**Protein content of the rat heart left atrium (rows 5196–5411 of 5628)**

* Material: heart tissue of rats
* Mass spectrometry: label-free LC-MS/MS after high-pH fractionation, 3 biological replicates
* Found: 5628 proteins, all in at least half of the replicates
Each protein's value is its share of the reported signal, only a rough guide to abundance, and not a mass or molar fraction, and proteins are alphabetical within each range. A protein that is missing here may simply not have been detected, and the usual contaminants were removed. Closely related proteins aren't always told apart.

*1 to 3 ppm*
* Aagab – Alpha- and gamma-adaptin-binding protein p34 [Q9R0Z7]
* Abhd4 – abhydrolase domain containing 4 [ENSRNOP00000012837]
* Abhd5 – abhydrolase domain containing 5 [ENSRNOP00000000239]
* Acss3 – acyl-CoA synthetase short-chain family member 3 [ENSRNOP00000062459]
* Adam17 – ADAM metallopeptidase domain 17 [ENSRNOP00000010648]
* Afap1l1 – actin filament associated protein 1-like 1 [ENSRNOP00000026495]
* Aif1 – allograft inflammatory factor 1 [ENSRNOP00000001135]
* Alg13 – UDP-N-acetylglucosamine transferase subunit ALG13 [Q5I0K7]
* Amdhd2 – amidohydrolase domain containing 2 [ENSRNOP00000008537]
* Angptl2 – angiopoietin-like 2 [ENSRNOP00000022585]
* Atp7a – ATPase, Cu++ transporting, alpha polypeptide [ENSRNOP00000063702]
* Bod1 – biorientation of chromosomes in cell division 1 [ENSRNOP00000028115]
* Brix1 – BRX1, biogenesis of ribosomes, homolog (S. cerevisiae) [ENSRNOP00000024285]
* C2cd2 – C2 calcium-dependent domain containing 2 [ENSRNOP00000002209]
* Cadm1 – cell adhesion molecule 1 [ENSRNOP00000041169]
* Calcrl – calcitonin receptor-like [ENSRNOP00000006462]
* Ccnt1 – cyclin T1 [ENSRNOP00000055404]
* Cdadc1 – cytidine and dCMP deaminase domain containing 1 [ENSRNOP00000060798]
* Cep170b – centrosomal protein 170B [ENSRNOP00000033816]
* Cfap69 – hypothetical protein LOC679609 [ENSRNOP00000009264]
* Chn1 – chimerin 1 [ENSRNOP00000060544]
* Clcn7 – chloride channel, voltage-sensitive 7 [ENSRNOP00000023615]
* Cnot4 – CCR4-NOT transcription complex, subunit 4 [ENSRNOP00000046140]
* Cnot7 – CCR4-NOT transcription complex, subunit 7 [ENSRNOP00000016882]
* Coq10b – coenzyme Q10 homolog B (S. cerevisiae) [ENSRNOP00000050509]
* Cox11 – cytochrome c oxidase assembly protein COX11, mitochondrial-like [ENSRNOP00000067867]
* Cpa3 – carboxypeptidase A3, mast cell [ENSRNOP00000014970]
* Crebbp – CREB binding protein [ENSRNOP00000007079]
* Creld2 – Protein disulfide isomerase Creld2 [Q4G063]
* Crybb1 – Beta-crystallin B1 [P02523]
* Csf1r – colony stimulating factor 1 receptor [ENSRNOP00000040411]
* Ctc1 – CTS telomere maintenance complex component 1 [ENSRNOP00000007447]
* Ctdspl2 – CTD (carboxy-terminal domain, RNA polymerase II, polypeptide A) small phosphatase like 2 [ENSRNOP00000033786]
* Ctsf – cathepsin F [ENSRNOP00000026718]
* Cx3cl1 – chemokine (C-X3-C motif) ligand 1 [ENSRNOP00000022128]
* Cybb – cytochrome b-245, beta polypeptide [ENSRNOP00000031063]
* Dab2ip – DAB2 interacting protein [ENSRNOP00000056740]
* Dchs1 – Protocadherin-16 [D4ACX8]
* Ddx18 – DEAD (Asp-Glu-Ala-Asp) box polypeptide 18 [ENSRNOP00000038728]
* Ddx20 – DEAD (Asp-Glu-Ala-Asp) box polypeptide 20 [ENSRNOP00000062813]
* Ddx41 – DEAD (Asp-Glu-Ala-Asp) box polypeptide 41 [ENSRNOP00000018114]
* Decr2 – Peroxisomal 2,4-dienoyl-CoA reductase [(3E)-enoyl-CoA-producing] [Q9Z2M4]
* Dhrs13 – similar to hypothetical protein MGC23280 [ENSRNOP00000012826]
* Dnajc15 – DnaJ (Hsp40) homolog, subfamily C, member 15 [ENSRNOP00000012530]
* Dnajc16 – DnaJ homolog subfamily C member 16 [Q5FVM7]
* Dnase2 – Deoxyribonuclease-2-alpha [Q9QZK8]
* Dock11 – dedicator of cytokinesis 11 [ENSRNOP00000032402]
* Dock5 – dedicator of cytokinesis 5 [ENSRNOP00000055674]
* Dpm3 – dolichol-phosphate mannosyltransferase subunit 3-like [ENSRNOP00000049779]
* Dpyd – dihydropyrimidine dehydrogenase [ENSRNOP00000052583]
* Eef2k – Eukaryotic elongation factor 2 kinase [P70531]
* Eif4enif1 – eukaryotic translation initiation factor 4E nuclear import factor 1 [ENSRNOP00000024993]
* Emc6 – ER membrane protein complex subunit 6 [ENSRNOP00000026168]
* ENSRNOG00000042057 – Uncharacterized protein [ENSRNOP00000023363]
* ENSRNOG00000047237 – Uncharacterized protein [ENSRNOP00000066034]
* Eral1 – Era-like 12S mitochondrial rRNA chaperone 1 [ENSRNOP00000014386]
* Erlin1 – ER lipid raft associated 1 [ENSRNOP00000017268]
* Exosc1 – exosome component 1 [ENSRNOP00000067627]
* Exosc6 – exosome component 6 [ENSRNOP00000025179]
* F11 – coagulation factor XI [ENSRNOP00000044970]
* Fads2 – Acyl-CoA 6-desaturase [Q9Z122]
* Fam107b – family with sequence similarity 107, member B [ENSRNOP00000020220]
* Fam160b1 – family with sequence similarity 160, member B1 [ENSRNOP00000023247]
* Fam171a1 – family with sequence similarity 171, member A1 [ENSRNOP00000054660]
* Fam175a – family with sequence similarity 175, member A [ENSRNOP00000002956]
* Farp2 – FERM, RhoGEF and pleckstrin domain protein 2 [ENSRNOP00000024440]
* Fgd1 – FYVE, RhoGEF and PH domain containing 1 [ENSRNOP00000003443]
* Fig4 – FIG4 homolog, SAC1 lipid phosphatase domain containing (S. cerevisiae) [ENSRNOP00000000343]
* Fpgt – fucose-1-phosphate guanylyltransferase [ENSRNOP00000046627]
* Furin – furin (paired basic amino acid cleaving enzyme) [ENSRNOP00000015521]
* Gab1 – GRB2-associated binding protein 1 [ENSRNOP00000024390]
* Gatad2a – GATA zinc finger domain containing 2A [ENSRNOP00000027943]
* Gfra2 – GDNF family receptor alpha 2 [ENSRNOP00000019222]
* Gnl3 – Guanine nucleotide-binding protein-like 3 [Q811S9]
* Gorasp1 – golgi reassembly stacking protein 1 [ENSRNOP00000024408]
* Gpn1 – GPN-loop GTPase 1 [ENSRNOP00000006599]
* Gpr107 – Protein GPR107 [D3ZWZ9]
* Gtf2b – general transcription factor IIB [ENSRNOP00000015033]
* Gtf3c3 – general transcription factor IIIC, polypeptide 3 [ENSRNOP00000002864]
* Hdac5 – histone deacetylase 5 [ENSRNOP00000052059]
* Heatr5b – HEAT repeat containing 5B [ENSRNOP00000035203]
* Herc1 – HECT and RLD domain containing E3 ubiquitin protein ligase family member 1 [ENSRNOP00000023646]
* Hykk – hydroxylysine kinase [ENSRNOP00000018003]
* Igf1 – insulin-like growth factor 1 [ENSRNOP00000005995]
* Irak1 – interleukin-1 receptor-associated kinase 1 [ENSRNOP00000061751]
* Ireb2 – Iron-responsive element-binding protein 2 [Q62751]
* Itfg2 – integrin alpha FG-GAP repeat containing 2 [ENSRNOP00000061416]
* Katnb1 – katanin p80 (WD repeat containing) subunit B 1 [ENSRNOP00000019770]
* Kcnq1 – potassium voltage-gated channel, KQT-like subfamily, member 1 [ENSRNOP00000027875]
* Kdm3b – lysine (K)-specific demethylase 3B [ENSRNOP00000067649]
* Kidins220 – kinase D-interacting substrate 220 [ENSRNOP00000063889]
* Lgals9 – lectin, galactoside-binding, soluble, 9 [ENSRNOP00000017042]
* LOC681367 – hypothetical protein LOC681367 [ENSRNOP00000067620]
* Lrch4 – leucine-rich repeats and calponin homology (CH) domain containing 4 [ENSRNOP00000001899]
* Lrrc1 – leucine rich repeat containing 1 [ENSRNOP00000007867]
* Lsmem1 – leucine-rich single-pass membrane protein 1 [ENSRNOP00000056569]
* Lsp1 – lymphocyte-specific protein 1 [ENSRNOP00000051747]
* Lysmd2 – LysM, putative peptidoglycan-binding, domain containing 2 [ENSRNOP00000014301]
* Mad1l1 – MAD1 mitotic arrest deficient-like 1 (yeast) [ENSRNOP00000001709]
* Mad2l1 – MAD2 mitotic arrest deficient-like 1 (yeast) [ENSRNOP00000007285]
* Mcrip2 – family with sequence similarity 195, member A [ENSRNOP00000027169]
* Mettl17 – methyltransferase like 17 [ENSRNOP00000062157]
* Mettl3 – methyltransferase-like 3 [ENSRNOP00000017720]
* Mid1 – E3 ubiquitin-protein ligase Midline-1 [P82458]
* Mief1 – mitochondrial elongation factor 1 [ENSRNOP00000023843]
* Mmp2 – 72 kDa type IV collagenase [P33436]
* Mpp5 – membrane protein, palmitoylated 5 (MAGUK p55 subfamily member 5) [ENSRNOP00000012005]
* Msh2 – mutS homolog 2 [ENSRNOP00000021538]
* Mst1r – macrophage stimulating 1 receptor (c-met-related tyrosine kinase) [ENSRNOP00000063136]
* Mthfd2l – Bifunctional methylenetetrahydrofolate dehydrogenase/cyclohydrolase 2, mitochondrial [D3ZUA0]
* Mvb12a – multivesicular body subunit 12A [ENSRNOP00000024413]
* Mvd – mevalonate (diphospho) decarboxylase [ENSRNOP00000018145]
* Myd88 – Myeloid differentiation primary response protein MyD88 [Q6Y1S1]
* Myo9b – myosin IXb [ENSRNOP00000048368]
* Ndor1 – NADPH dependent diflavin oxidoreductase 1 [ENSRNOP00000014445]
* Neu3 – Sialidase-3 [Q99PW5]
* Nfkbib – nuclear factor of kappa light polypeptide gene enhancer in B-cells inhibitor, beta [ENSRNOP00000027212]
* Nme6 – NME/NM23 nucleoside diphosphate kinase 6 [ENSRNOP00000028125]
* Nova2 – neuro-oncological ventral antigen 2 [ENSRNOP00000054774]
* Nr2c2 – nuclear receptor subfamily 2, group C, member 2 [ENSRNOP00000014354]
* Nt5m – 5,3-nucleotidase, mitochondrial [ENSRNOP00000004448]
* Nxf1 – nuclear RNA export factor 1 [ENSRNOP00000026033]
* Ormdl2 – ORMDL sphingolipid biosynthesis regulator 2 [ENSRNOP00000047680]
* Osbpl3 – oxysterol binding protein-like 3 [ENSRNOP00000013828]
* Otub2 – OTU deubiquitinase, ubiquitin aldehyde binding 2 [ENSRNOP00000012124]
* Patl1 – Protein PAT1 homolog 1 [B5DF93]
* Pawr – PRKC, apoptosis, WT1, regulator [ENSRNOP00000008222]
* Pbrm1 – polybromo 1 [ENSRNOP00000016581]
* Pbx1 – pre-B-cell leukemia homeobox 1 [ENSRNOP00000039416]
* Pdzd2 – PDZ domain containing 2 [ENSRNOP00000017937]
* Pdzk1 – Na(+)/H(+) exchange regulatory cofactor NHE-RF3 [Q9JJ40]
* Pex10 – peroxisomal biogenesis factor 10 [ENSRNOP00000031473]
* Pfkfb2 – 6-phosphofructo-2-kinase/fructose-2,6-bisphosphatase 2 [Q9JJH5]
* Pik3ap1 – phosphoinositide-3-kinase adaptor protein 1 [ENSRNOP00000017938]
* Pik3ca – phosphatidylinositol-4,5-bisphosphate 3-kinase, catalytic subunit alpha [ENSRNOP00000014527]
* Pla2g16 – phospholipase A2, group XVI [ENSRNOP00000038045]
* Plod2 – procollagen lysine, 2-oxoglutarate 5-dioxygenase 2 [ENSRNOP00000053546]
* Plpp6 – Polyisoprenoid diphosphate/phosphate phosphohydrolase PLPP6 [Q66H88]
* Plscr2 – phospholipid scramblase 2 [ENSRNOP00000050508]
* Pnpla6 – patatin-like phospholipase domain containing 6 [ENSRNOP00000065231]
* Pogz – pogo transposable element with ZNF domain [ENSRNOP00000063205]
* Pold1 – polymerase (DNA directed), delta 1, catalytic subunit [ENSRNOP00000026797]
* Polr3b – polymerase (RNA) III (DNA directed) polypeptide B [ENSRNOP00000009746]
* Ppp1r18 – protein phosphatase 1, regulatory subunit 18 [ENSRNOP00000001084]
* Ppp2r1b – protein phosphatase 2, regulatory subunit A, beta [ENSRNOP00000059428]
* Prcc – papillary renal cell carcinoma (translocation-associated) [ENSRNOP00000017735]
* Psat1 – phosphoserine aminotransferase 1 [ENSRNOP00000018763]
* Psen1 – Presenilin-1 [P97887]
* Ptdss2 – Phosphatidylserine synthase 2 [B2GV22]
* Ptprk – protein tyrosine phosphatase, receptor type, K [ENSRNOP00000020988]
* Pxmp2 – peroxisomal membrane protein 2 [ENSRNOP00000053518]
* Rab13 – RAB13, member RAS oncogene family [ENSRNOP00000022626]
* Rab3ip – Rab-3A-interacting protein [Q62739]
* Rapgef1 – Rap guanine nucleotide exchange factor (GEF) 1 [ENSRNOP00000057696]
* Rbm42 – RNA-binding protein 42 [Q6AXT7]
* Rbm45 – RNA binding motif protein 45 [ENSRNOP00000051270]
* Rcan1 – Calcipressin-1 [Q6IN33]
* Rell1 – RELT-like 1 [ENSRNOP00000002984]
* Retreg1 – Reticulophagy regulator 1 [Q5FVM3]
* RGD1565685 – similar to RIKEN cDNA 1810030O07 [ENSRNOP00000033524]
* Rhbdf1 – Inactive rhomboid protein 1 [Q499S9]
* Rrn3 – RNA polymerase I-specific transcription initiation factor RRN3-like [ENSRNOP00000004459]
* Rtf1 – Rtf1, Paf1/RNA polymerase II complex component, homolog (S. cerevisiae) [ENSRNOP00000053231]
* Rxfp1 – relaxin/insulin-like family peptide receptor 1 [ENSRNOP00000033541]
* S1pr2 – sphingosine-1-phosphate receptor 2 [ENSRNOP00000028034]
* Scaf1 – SR-related CTD-associated factor 1 [ENSRNOP00000027801]
* Sde2 – SDE2 telomere maintenance homolog (S. pombe) [ENSRNOP00000004350]
* Sema3c – sema domain, immunoglobulin domain (Ig), short basic domain, secreted, (semaphorin) 3C [ENSRNOP00000009132]
* Sgpp1 – sphingosine-1-phosphate phosphatase 1 [ENSRNOP00000006913]
* Sh3d19 – SH3 domain containing 19 [ENSRNOP00000015803]
* Sh3pxd2a – SH3 and PX domains 2A [ENSRNOP00000027574]
* Sidt2 – SID1 transmembrane family, member 2 [ENSRNOP00000024239]
* Sipa1 – signal-induced proliferation-associated 1 [ENSRNOP00000028137]
* Slc1a4 – solute carrier family 1 (glutamate/neutral amino acid transporter), member 4 [ENSRNOP00000007002]
* Slc22a23 – Solute carrier family 22 member 23 [Q9QZG1]
* Slc2a13 – Proton myo-inositol cotransporter [Q921A2]
* Slc38a1 – Sodium-coupled neutral amino acid symporter 1 [Q9JM15]
* Smad3 – Mothers against decapentaplegic homolog 3 [P84025]
* Smg7 – SMG7 nonsense mediated mRNA decay factor [ENSRNOP00000048900]
* Sms – spermine synthase [ENSRNOP00000010135]
* Snap25 – Synaptosomal-associated protein 25 [P60881]
* Snx15 – sorting nexin 15 [ENSRNOP00000028511]
* Snx8 – sorting nexin 8 [ENSRNOP00000001696]
* Spin1 – spindlin 1 [ENSRNOP00000014787]
* Stim2 – stromal interaction molecule 2 [ENSRNOP00000004006]
* Sugp1 – SURP and G patch domain containing 1 [ENSRNOP00000027826]
* Syne3 – spectrin repeat containing, nuclear envelope family member 3 [ENSRNOP00000036723]
* Taok3 – TAO kinase 3 [ENSRNOP00000001503]
* Tbc1d20 – TBC1 domain family, member 20 [ENSRNOP00000008713]
* Tceal5 – transcription elongation factor A (SII)-like 5 [ENSRNOP00000067698]
* Tenm4 – teneurin transmembrane protein 4 [ENSRNOP00000015181]
* Tex2 – testis expressed 2 [ENSRNOP00000051987]
* Tfip11 – Tuftelin-interacting protein 11 [Q5U2Y6]
* Thumpd3 – THUMP domain containing 3 [ENSRNOP00000009464]
* Tmem165 – Putative divalent cation/proton antiporter TMEM165 [Q4V899]
* Tnip1 – TNFAIP3 interacting protein 1 [ENSRNOP00000013864]
* Tom1l1 – target of myb1 (chicken)-like 1 [ENSRNOP00000003369]
* Tssc4 – tumor suppressing subtransferable candidate 4 [ENSRNOP00000045788]
* Tyw1 – tRNA-yW synthesizing protein 1 homolog (S. cerevisiae) [ENSRNOP00000038092]
* Ube2j1 – ubiquitin-conjugating enzyme E2, J1 [ENSRNOP00000040441]
* Ufsp1 – ufm1-specific protease 1-like [ENSRNOP00000067476]
* Uimc1 – ubiquitin interaction motif containing 1 [ENSRNOP00000022704]
* Unc119 – Protein unc-119 homolog A [Q62885]
* Usp2 – ubiquitin specific peptidase 2 [ENSRNOP00000009975]
* Vamp4 – vesicle-associated membrane protein 4 [ENSRNOP00000004243]
* Was – Wiskott-Aldrich syndrome [ENSRNOP00000066881]
* Wdr12 – Ribosome biogenesis protein WDR12 [P61480]
* Wdr59 – WD repeat domain 59 [ENSRNOP00000039886]
* Wrnip1 – ATPase WRNIP1 [Q8CG07]
* Xab2 – XPA binding protein 2 [ENSRNOP00000001309]
* Ythdc1 – YTH domain containing 1 [ENSRNOP00000002736]
* Zc3h11a – zinc finger CCCH-type containing 11A [ENSRNOP00000004025]
* Zfand2b – AN1-type zinc finger protein 2B [Q4KLG9]
* Zmiz1 – zinc finger, MIZ-type containing 1 [ENSRNOP00000014003]
* Znrf1 – zinc and ring finger 2 [ENSRNOP00000025716]
* Zswim8 – zinc finger, SWIM-type containing 8 [ENSRNOP00000012696]